== Small molecules identified in a honey maple turkey meat product (Meleagris gallopavo) ==

A commercial honey maple flavoured turkey product was extracted with ethanol. The extract was analysed by reversed-phase liquid chromatography with tandem mass spectrometry in positive ion mode. Compounds were identified by matching fragment spectra to libraries. Because this is a processed food, added seasonings and flavourings contribute to what is found.

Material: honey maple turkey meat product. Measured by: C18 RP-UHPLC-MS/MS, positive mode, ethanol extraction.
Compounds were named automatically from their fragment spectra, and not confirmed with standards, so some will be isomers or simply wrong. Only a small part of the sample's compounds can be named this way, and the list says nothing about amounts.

3-Methylhistidine
Carnitine
Piperanine
Piperlonguminine
Piperolein B
Piperylin
Tryptophan
Tyrosine

Carnitine and 3-methylhistidine are typical of skeletal muscle. 3-Methylhistidine comes from the methylated histidine in actin and myosin. Several piperamides, including piperanine, piperlonguminine, piperolein B and piperylin, are alkaloids of black pepper and most likely come from the product's seasoning.